Whole-cell proteome of non-transfected human Caco-2 colorectal adenocarcinoma cells (1 to 397 of 2779)

Caco-2 is a colorectal adenocarcinoma cell line that forms an enterocyte-like epithelium and is widely used as a model of the intestinal lining. Whole-cell lysates of untransfected Caco-2 cells were digested with trypsin and analysed by label-free mass spectrometry. These cells served as the baseline for experiments in which tagged KRAS variants were expressed.

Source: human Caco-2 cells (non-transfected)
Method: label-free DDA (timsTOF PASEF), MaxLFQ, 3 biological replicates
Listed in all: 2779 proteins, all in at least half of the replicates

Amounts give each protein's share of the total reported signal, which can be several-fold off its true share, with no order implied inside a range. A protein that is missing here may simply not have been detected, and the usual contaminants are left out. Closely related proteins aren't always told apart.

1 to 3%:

| gene | name |
| --- | --- |
| NPM1 | Nucleophosmin |

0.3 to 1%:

| gene | protein |
| --- | --- |
| ACTB | Actin, cytoplasmic 1 |
| ACTC1/ACTA1/ACTG2/… | Actin, alpha cardiac muscle 1 |
| ALDOA | Fructose-bisphosphate aldolase A |
| ANXA2/ANXA2P2 | Annexin A2 |
| ARF1/ARF3 | ADP-ribosylation factor 1 |
| ATP6V1E1 | V-type proton ATPase subunit E 1 |
| CFL1 | Cofilin-1 |
| EEF1A1/EEF1A1P5 | Elongation factor 1-alpha 1 |
| EEF2 | Elongation factor 2 |
| EIF4A1 | Eukaryotic initiation factor 4A-I |
| EZR | Ezrin |
| GAPDH | Glyceraldehyde-3-phosphate dehydrogenase |
| GSTP1 | Glutathione S-transferase P |
| H1-2 | Histone H1.2 |
| HNRNPA1/HNRNPA1L2 | Heterogeneous nuclear ribonucleoprotein A1 |
| HSP90AA1 | Heat shock protein HSP 90-alpha |
| HSP90AB1 | Heat shock protein HSP 90-beta |
| HSPA8 | Heat shock cognate 71 kDa protein |
| HSPA9 | Stress-70 protein, mitochondrial |
| HSPD1 | 60 kDa heat shock protein, mitochondrial |
| KRT19 | Keratin, type I cytoskeletal 19 |
| KRT8 | Keratin, type II cytoskeletal 8 |
| LDHA | L-lactate dehydrogenase A chain |
| LDHB | L-lactate dehydrogenase B chain |
| LMNA | Prelamin-A/C |
| NCL | Nucleolin |
| PKM | Pyruvate kinase PKM |
| PRDX1 | Peroxiredoxin-1 |
| PRDX6 | Peroxiredoxin-6 |
| RACK1 | Small ribosomal subunit protein RACK1 |
| RPL18 | Large ribosomal subunit protein eL18 |
| RPL7A | Large ribosomal subunit protein eL8 |
| RPSA | Small ribosomal subunit protein uS2 |
| SERPINH1 | Serpin H1 |
| TUBA1B | Tubulin alpha-1B chain |
| TUBB4B | Tubulin beta-4B chain |

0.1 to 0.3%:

| gene | name |
| --- | --- |
| AARS1 | Alanine--tRNA ligase, cytoplasmic |
| ABRACL | Costars family protein ABRACL |
| ACAA2 | 3-ketoacyl-CoA thiolase, mitochondrial |
| ACAT2 | Acetyl-CoA acetyltransferase, cytosolic |
| ACTN4 | Alpha-actinin-4 |
| AHCY | Adenosylhomocysteinase |
| ALDH18A1 | Delta-1-pyrroline-5-carboxylate synthase |
| ALDH7A1 | Alpha-aminoadipic semialdehyde dehydrogenase |
| ANXA3 | Annexin A3 |
| ANXA5 | Annexin A5 |
| ANXA7 | Annexin A7 |
| ARCN1 | Coatomer subunit delta |
| ARPC4 | Actin-related protein 2/3 complex subunit 4 |
| ATIC | Bifunctional purine biosynthesis protein ATIC |
| ATP5F1A | ATP synthase F(1) complex subunit alpha, mitochondrial |
| ATP5F1B | ATP synthase F(1) complex subunit beta, mitochondrial |
| ATXN2L | Ataxin-2-like protein |
| BAZ1B | Tyrosine-protein kinase BAZ1B |
| BZW2 | eIF5-mimic protein 1 |
| CACYBP | Calcyclin-binding protein |
| CALR | Calreticulin |
| CAND1 | Cullin-associated NEDD8-dissociated protein 1 |
| CANX | Calnexin |
| CAPRIN1 | Caprin-1 |
| CAST | Calpastatin |
| CCT2 | T-complex protein 1 subunit beta |
| CCT3 | T-complex protein 1 subunit gamma |
| CCT4 | T-complex protein 1 subunit delta |
| CCT5 | T-complex protein 1 subunit epsilon |
| CCT6A | T-complex protein 1 subunit zeta |
| CCT7 | T-complex protein 1 subunit eta |
| CKAP4 | Cytoskeleton-associated protein 4 |
| COPA | Coatomer subunit alpha |
| CPNE1 | Copine-1 |
| CSE1L | Exportin-2 |
| DDX21 | Nucleolar RNA helicase 2 |
| DDX3X/DDX3Y | ATP-dependent RNA helicase DDX3X |
| EEF1B2 | Elongation factor 1-beta |
| EEF1D | Elongation factor 1-delta |
| EEF1G | Elongation factor 1-gamma |
| EIF2S1 | Eukaryotic translation initiation factor 2 subunit 1 |
| EIF3G | Eukaryotic translation initiation factor 3 subunit G |
| EIF3M | Eukaryotic translation initiation factor 3 subunit M |
| EIF4H | Eukaryotic translation initiation factor 4H |
| ENO1 | Alpha-enolase |
| ERP44 | Endoplasmic reticulum resident protein 44 |
| FASN | Fatty acid synthase |
| FKBP4 | Peptidyl-prolyl cis-trans isomerase FKBP4 |
| FLNB | Filamin-B |
| GANAB | Neutral alpha-glucosidase AB |
| GDI2 | Rab GDP dissociation inhibitor beta |
| GLUD1/GLUD2 | Glutamate dehydrogenase 1, mitochondrial |
| GNB2 | Guanine nucleotide-binding protein G(I)/G(S)/G(T) subunit beta-2 |
| GPI | Glucose-6-phosphate isomerase |
| H1-4 | Histone H1.4 |
| H2AC14/H2AC12/H2AJ/… | Histone H2A type 1-J |
| HMGA1 | High mobility group protein HMG-I/HMG-Y |
| HMGB1/HMGB1P1 | High mobility group protein B1 |
| HNRNPA2B1 | Heterogeneous nuclear ribonucleoproteins A2/B1 |
| HNRNPD | Heterogeneous nuclear ribonucleoprotein D0 |
| HNRNPF | Heterogeneous nuclear ribonucleoprotein F |
| HNRNPK | Heterogeneous nuclear ribonucleoprotein K |
| HNRNPL | Heterogeneous nuclear ribonucleoprotein L |
| HNRNPU | Heterogeneous nuclear ribonucleoprotein U |
| HSDL2 | Hydroxysteroid dehydrogenase-like protein 2 |
| HSP90B1 | Endoplasmin |
| HSPA1A/HSPA1B | Heat shock 70 kDa protein 1A |
| HSPA4 | Heat shock 70 kDa protein 4 |
| HSPA5 | Endoplasmic reticulum chaperone BiP |
| HSPE1 | 10 kDa heat shock protein, mitochondrial |
| IDH1 | Isocitrate dehydrogenase [NADP] cytoplasmic |
| IGF2BP1 | Insulin-like growth factor 2 mRNA-binding protein 1 |
| IMPDH2 | Inosine-5'-monophosphate dehydrogenase 2 |
| KPNB1 | Importin subunit beta-1 |
| KRT18 | Keratin, type I cytoskeletal 18 |
| LRPPRC | Leucine-rich PPR motif-containing protein, mitochondrial |
| MAPRE1 | Microtubule-associated protein RP/EB family member 1 |
| MATR3 | Matrin-3 |
| MDH2 | Malate dehydrogenase, mitochondrial |
| MYH9 | Myosin-9 |
| NAP1L1 | Nucleosome assembly protein 1-like 1 |
| NME2 | Nucleoside diphosphate kinase B |
| NONO | Non-POU domain-containing octamer-binding protein |
| OTUB1 | Ubiquitin thioesterase OTUB1 |
| PA2G4 | Proliferation-associated protein 2G4 |
| PAICS | Bifunctional phosphoribosylaminoimidazole carboxylase/phosphoribosylaminoimidazole succinocarboxamide synthetase |
| PARK7 | Parkinson disease protein 7 |
| PDIA3 | Protein disulfide-isomerase A3 |
| PDIA6 | Protein disulfide-isomerase A6 |
| PFN1 | Profilin-1 |
| PGD | 6-phosphogluconate dehydrogenase, decarboxylating |
| PGK1 | Phosphoglycerate kinase 1 |
| PHB2 | Prohibitin-2 |
| POFUT1 | GDP-fucose protein O-fucosyltransferase 1 |
| PPIA | Peptidyl-prolyl cis-trans isomerase A |
| PRDX2 | Peroxiredoxin-2 |
| PSMA1 | Proteasome subunit alpha type-1 |
| PSMB3 | Proteasome subunit beta type-3 |
| PSMB5 | Proteasome subunit beta type-5 |
| PSMC3 | 26S proteasome regulatory subunit 6A |
| PSMC6 | 26S proteasome regulatory subunit 10B |
| PSMD3 | 26S proteasome non-ATPase regulatory subunit 3 |
| PTGES3 | Prostaglandin E synthase 3 |
| PTPMT1 | Phosphatidylglycerophosphatase and protein-tyrosine phosphatase 1 |
| RAN | GTP-binding nuclear protein Ran |
| RPL10A | Large ribosomal subunit protein uL1 |
| RPL11 | Large ribosomal subunit protein uL5 |
| RPL13 | Large ribosomal subunit protein eL13 |
| RPL15 | Large ribosomal subunit protein eL15 |
| RPL17 | Large ribosomal subunit protein uL22 |
| RPL19 | Large ribosomal subunit protein eL19 |
| RPL23 | Large ribosomal subunit protein uL14 |
| RPL23A | Large ribosomal subunit protein uL23 |
| RPL27 | Large ribosomal subunit protein eL27 |
| RPL32 | Large ribosomal subunit protein eL32 |
| RPL35 | Large ribosomal subunit protein uL29 |
| RPL38 | Large ribosomal subunit protein eL38 |
| RPL4 | Large ribosomal subunit protein uL4 |
| RPL5 | Large ribosomal subunit protein uL18 |
| RPL6 | Large ribosomal subunit protein eL6 |
| RPL7 | Large ribosomal subunit protein uL30 |
| RPL8 | Large ribosomal subunit protein uL2 |
| RPLP0/RPLP0P6 | Large ribosomal subunit protein uL10 |
| RPN1 | Dolichyl-diphosphooligosaccharide--protein glycosyltransferase subunit 1 |
| RPN2 | Dolichyl-diphosphooligosaccharide--protein glycosyltransferase subunit 2 |
| RPRD1B | Regulation of nuclear pre-mRNA domain-containing protein 1B |
| RPS13 | Small ribosomal subunit protein uS15 |
| RPS15 | Small ribosomal subunit protein uS19 |
| RPS15A | Small ribosomal subunit protein uS8 |
| RPS16 | Small ribosomal subunit protein uS9 |
| RPS18 | Small ribosomal subunit protein uS13 |
| RPS21 | Small ribosomal subunit protein eS21 |
| RPS25 | Small ribosomal subunit protein eS25 |
| RPS26/RPS26P11 | Small ribosomal subunit protein eS26 |
| RPS27A/UBB/UBC | Ubiquitin-ribosomal protein eS31 fusion protein |
| RPS28 | Small ribosomal subunit protein eS28 |
| RPS3 | Small ribosomal subunit protein uS3 |
| RPS3A | Small ribosomal subunit protein eS1 |
| RPS4X | Small ribosomal subunit protein eS4, X isoform |
| RPS5 | Small ribosomal subunit protein uS7 |
| RPS8 | Small ribosomal subunit protein eS8 |
| RRBP1 | Ribosome-binding protein 1 |
| S100A10 | Protein S100-A10 |
| SAR1A | Small COPII coat GTPase SAR1A |
| SEPTIN7 | Septin-7 |
| SERBP1 | SERPINE1 mRNA-binding protein 1 |
| SF3B2 | Splicing factor 3B subunit 2 |
| SFPQ | Splicing factor, proline- and glutamine-rich |
| SH3BGRL2 | SH3 domain-binding glutamic acid-rich-like protein 2 |
| SLBP | Histone RNA hairpin-binding protein |
| SLC25A6 | ADP/ATP translocase 3 |
| SLC2A1 | Solute carrier family 2, facilitated glucose transporter member 1 |
| SLC2A3 | Solute carrier family 2, facilitated glucose transporter member 3 |
| SLC3A2 | Amino acid transporter heavy chain SLC3A2 |
| SND1 | Staphylococcal nuclease domain-containing protein 1 |
| SPTBN1 | Spectrin beta chain, non-erythrocytic 1 |
| SRSF2 | Serine/arginine-rich splicing factor 2 |
| SRSF3 | Serine/arginine-rich splicing factor 3 |
| SSB | Lupus La protein |
| STIP1 | Stress-induced-phosphoprotein 1 |
| TGM2 | Protein-glutamine gamma-glutamyltransferase 2 |
| TKT | Transketolase |
| TMCO1 | Calcium load-activated calcium channel |
| TMPO | Lamina-associated polypeptide 2, isoform alpha |
| TPM3 | Tropomyosin alpha-3 chain |
| TUBB | Tubulin beta chain |
| TUBB4A | Tubulin beta-4A chain |
| TUFM | Elongation factor Tu, mitochondrial |
| UBA1 | Ubiquitin-like modifier-activating enzyme 1 |
| VCP | Transitional endoplasmic reticulum ATPase |
| VIL1 | Villin-1 |
| XRCC6 | X-ray repair cross-complementing protein 6 |
| YBX1 | Y-box-binding protein 1 |
| YWHAB | 14-3-3 protein beta/alpha |
| YWHAE | 14-3-3 protein epsilon |
| YWHAH | 14-3-3 protein eta |
| YWHAZ | 14-3-3 protein zeta/delta |

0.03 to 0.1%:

| gene | protein |
| --- | --- |
| ABCF1 | ATP-binding cassette sub-family F member 1 |
| ACAT1 | Acetyl-CoA acetyltransferase, mitochondrial |
| ACLY | ATP-citrate synthase |
| ACTN1 | Alpha-actinin-1 |
| ACTR2 | Actin-related protein 2 |
| AGR2 | Anterior gradient protein 2 homolog |
| ALDH1A1 | Aldehyde dehydrogenase 1A1 |
| ALDOC | Fructose-bisphosphate aldolase C |
| APEX1 | DNA repair nuclease/redox regulator APEX1 |
| APMAP | Adipocyte plasma membrane-associated protein |
| ARL8B/ARL8A | ADP-ribosylation factor-like protein 8B |
| ATP1A1 | Sodium/potassium-transporting ATPase subunit alpha-1 |
| ATP2A2 | Sarcoplasmic/endoplasmic reticulum calcium ATPase 2 |
| ATP5PB | ATP synthase peripheral stalk subunit b, mitochondrial |
| BCAP31 | B-cell receptor-associated protein 31 |
| BTF3 | Transcription factor BTF3 |
| BZW1 | eIF5-mimic protein 2 |
| CCAR1 | Cell division cycle and apoptosis regulator protein 1 |
| CCDC47 | PAT complex subunit CCDC47 |
| CCT8 | T-complex protein 1 subunit theta |
| CDC37 | Hsp90 co-chaperone Cdc37 |
| CDK1 | Cyclin-dependent kinase 1 |
| CERS2 | Ceramide synthase 2 |
| CHORDC1 | Cysteine and histidine-rich domain-containing protein 1 |
| CKB | Creatine kinase B-type |
| CLTC | Clathrin heavy chain 1 |
| COMT | Catechol O-methyltransferase |
| COPB2 | Coatomer subunit beta' |
| COPE | Coatomer subunit epsilon |
| COPG1 | Coatomer subunit gamma-1 |
| COX6C | Cytochrome c oxidase subunit 6C |
| CRB1 | Protein crumbs homolog 1 |
| CSRP1 | Cysteine and glycine-rich protein 1 |
| CTNNA1 | Catenin alpha-1 |
| CTNND1 | Catenin delta-1 |
| CTTN | Src substrate cortactin |
| CYB5R3 | NADH-cytochrome b5 reductase 3 |
| DDX5 | Probable ATP-dependent RNA helicase DDX5 |
| DDX6 | Probable ATP-dependent RNA helicase DDX6 |
| DHX9 | ATP-dependent RNA helicase A |
| DIAPH1 | Protein diaphanous homolog 1 |
| DSTN | Destrin |
| DYNC1H1 | Cytoplasmic dynein 1 heavy chain 1 |
| EBP | 3-beta-hydroxysteroid-Delta(8),Delta(7)-isomerase |
| ECHS1 | Enoyl-CoA hydratase, mitochondrial |
| EIF1 | Eukaryotic translation initiation factor 1 |
| EIF2S3/EIF2S3B | Eukaryotic translation initiation factor 2 subunit 3 |
| EIF4B | Eukaryotic translation initiation factor 4B |
| EIF4G1 | Eukaryotic translation initiation factor 4 gamma 1 |
| EML4 | Echinoderm microtubule-associated protein-like 4 |
| ESD | S-formylglutathione hydrolase |
| ETFA | Electron transfer flavoprotein subunit alpha, mitochondrial |
| FABP5 | Fatty acid-binding protein 5 |
| FARSA | Phenylalanine--tRNA ligase alpha subunit |
| FDPS | Farnesyl pyrophosphate synthase |
| FKBP3 | Peptidyl-prolyl cis-trans isomerase FKBP3 |
| FUS | RNA-binding protein FUS |
| G3BP1 | Ras GTPase-activating protein-binding protein 1 |
| GARS1 | Glycine--tRNA ligase |
| GNB1 | Guanine nucleotide-binding protein G(I)/G(S)/G(T) subunit beta-1 |
| H1-5 | Histone H1.5 |
| H3C15/H3-4/H3-3A/… | Histone H3.2 |
| H4C1 | Histone H4 |
| HDLBP | Vigilin |
| HINT1 | Adenosine 5'-monophosphoramidase HINT1 |
| HMGB2 | High mobility group protein B2 |
| HNRNPA3 | Heterogeneous nuclear ribonucleoprotein A3 |
| HNRNPAB | Heterogeneous nuclear ribonucleoprotein A/B |
| HNRNPH1 | Heterogeneous nuclear ribonucleoprotein H |
| HSD17B12 | Very-long-chain 3-oxoacyl-CoA reductase |
| HSD17B4 | Peroxisomal multifunctional enzyme type 2 |
| HSPB1 | Heat shock protein beta-1 |
| HSPH1 | Heat shock protein 105 kDa |
| HYOU1 | Hypoxia up-regulated protein 1 |
| ILF3 | Interleukin enhancer-binding factor 3 |
| IMMT | MICOS complex subunit MIC60 |
| IQGAP1 | Ras GTPase-activating-like protein IQGAP1 |
| JUP | Junction plakoglobin |
| KARS1 | Lysine--tRNA ligase |
| KDELR1 | ER lumen protein-retaining receptor 1 |
| KHDRBS1 | KH domain-containing, RNA-binding, signal transduction-associated protein 1 |
| KHSRP | Far upstream element-binding protein 2 |
| KIAA1671 | Uncharacterized protein KIAA1671 |
| LRP2 | Low-density lipoprotein receptor-related protein 2 |
| LRRC59 | Leucine-rich repeat-containing protein 59 |
| MARS1 | Methionine--tRNA ligase, cytoplasmic |
| MCM6 | DNA replication licensing factor MCM6 |
| MCM7 | DNA replication licensing factor MCM7 |
| MDH1 | Malate dehydrogenase, cytoplasmic |
| ME1 | NADP-dependent malic enzyme |
| MGST3 | Glutathione S-transferase 3, mitochondrial |
| MTHFD1 | C-1-tetrahydrofolate synthase, cytoplasmic |
| NACA | Nascent polypeptide-associated complex subunit alpha |
| NOLC1 | Nucleolar and coiled-body phosphoprotein 1 |
| NSDHL | Sterol-4-alpha-carboxylate 3-dehydrogenase, decarboxylating |
| NUDT21 | Cleavage and polyadenylation specificity factor subunit 5 |
| OAT | Ornithine aminotransferase, mitochondrial |
| OLA1 | Obg-like ATPase 1 |
| OSBPL3 | Oxysterol-binding protein-related protein 3 |
| P4HB | Protein disulfide-isomerase |
| PABPC1/PABPC3 | Polyadenylate-binding protein 1 |
| PARP1 | Poly [ADP-ribose] polymerase 1 |
| PCNP | PEST proteolytic signal-containing nuclear protein |
| PDIA4 | Protein disulfide-isomerase A4 |
| PEG10 | Retrotransposon-derived protein PEG10 |
| PFKM | ATP-dependent 6-phosphofructokinase, muscle type |
| PFKP | ATP-dependent 6-phosphofructokinase, platelet type |
| PHB1 | Prohibitin 1 |
| PHF10 | PHD finger protein 10 |
| PLD3 | 5'-3' exonuclease PLD3 |
| PLEC | Plectin |
| PLS3 | Plastin-3 |
| PPP2R1A | Serine/threonine-protein phosphatase 2A 65 kDa regulatory subunit A alpha isoform |
| PRPF19 | Pre-mRNA-processing factor 19 |
| PSMA5 | Proteasome subunit alpha type-5 |
| PSMA6 | Proteasome subunit alpha type-6 |
| PSMB1 | Proteasome subunit beta type-1 |
| PSMC2 | 26S proteasome regulatory subunit 7 |
| PSMC4 | 26S proteasome regulatory subunit 6B |
| PSMD14 | 26S proteasome non-ATPase regulatory subunit 14 |
| PSMD2 | 26S proteasome non-ATPase regulatory subunit 2 |
| PSMD6 | 26S proteasome non-ATPase regulatory subunit 6 |
| PSMD7 | 26S proteasome non-ATPase regulatory subunit 7 |
| PSPC1 | Paraspeckle component 1 |
| RBM3 | RNA-binding protein 3 |
| RBM39 | RNA-binding protein 39 |
| RDX | Radixin |
| RHOA | Transforming protein RhoA |
| RICTOR | Rapamycin-insensitive companion of mTOR |
| RPL10 | Large ribosomal subunit protein uL16 |
| RPL21 | Large ribosomal subunit protein eL21 |
| RPL22 | Large ribosomal subunit protein eL22 |
| RPL27A | Large ribosomal subunit protein uL15 |
| RPL28 | Large ribosomal subunit protein eL28 |
| RPL3 | Large ribosomal subunit protein uL3 |
| RPL30 | Large ribosomal subunit protein eL30 |
| RPL31 | Large ribosomal subunit protein eL31 |
| RPL37A | Large ribosomal subunit protein eL43 |
| RPL9 | Large ribosomal subunit protein uL6 |
| RPS10 | Small ribosomal subunit protein eS10 |
| RPS12 | Small ribosomal subunit protein eS12 |
| RPS14 | Small ribosomal subunit protein uS11 |
| RPS19 | Small ribosomal subunit protein eS19 |
| RPS2 | Small ribosomal subunit protein uS5 |
| RPS6 | Small ribosomal subunit protein eS6 |
| RPS9 | Small ribosomal subunit protein uS4 |
| SEC23A | Protein transport protein Sec23A |
| SEPHS1 | Selenide, water dikinase 1 |
| SEPTIN11 | Septin-11 |
| SHMT2 | Serine hydroxymethyltransferase, mitochondrial |
| SLC25A11 | Mitochondrial 2-oxoglutarate/malate carrier protein |
| SLC25A3 | Solute carrier family 25 member 3 |
| SNRNP200 | U5 small nuclear ribonucleoprotein 200 kDa helicase |
| SNRPD1 | Small nuclear ribonucleoprotein Sm D1 |
| SPTAN1 | Spectrin alpha chain, non-erythrocytic 1 |
| SRP14 | Signal recognition particle 14 kDa protein |
| SRSF7 | Serine/arginine-rich splicing factor 7 |
| STAG2 | Cohesin subunit SA-2 |
| STARD10 | START domain-containing protein 10 |
| STAT3 | Signal transducer and activator of transcription 3 |
| TAGLN | Transgelin |
| TARDBP | TAR DNA-binding protein 43 |
| TBCA | Tubulin-specific chaperone A |
| TCP1 | T-complex protein 1 subunit alpha |
| TLN1 | Talin-1 |
| TOP1 | DNA topoisomerase 1 |
| TPM4 | Tropomyosin alpha-4 chain |
| TRA2B | Transformer-2 protein homolog beta |
| TRAP1 | Heat shock protein 75 kDa, mitochondrial |
| TRIM28 | Transcription intermediary factor 1-beta |
| TUBB8/TUBB8B | Tubulin beta-8 chain |
| UCHL1 | Ubiquitin carboxyl-terminal hydrolase isozyme L1 |
| UGDH | UDP-glucose 6-dehydrogenase |
| UGP2 | UTP--glucose-1-phosphate uridylyltransferase |
| UQCRC1 | Cytochrome b-c1 complex subunit 1, mitochondrial |
| USP22 | Ubiquitin carboxyl-terminal hydrolase 22 |
| VAPB | Vesicle-associated membrane protein-associated protein B/C |
| VDAC1 | Non-selective voltage-gated ion channel VDAC1 |
| VDAC2 | Non-selective voltage-gated ion channel VDAC2 |
| WDR1 | WD repeat-containing protein 1 |
| XRCC5 | X-ray repair cross-complementing protein 5 |
| YBX3 | Y-box-binding protein 3 |
| ZNF91/ZNF525/ZNF845/… | Zinc finger protein 91 |

The most abundant proteins include cytoskeletal proteins, chaperones, glycolytic enzymes and ribosomal proteins. Keratins 8 and 19, the typical intermediate filaments of simple epithelia, rank near the top, as expected for an intestinal epithelial line. Values are each protein's share of the total measured intensity in the sample, not absolute amounts.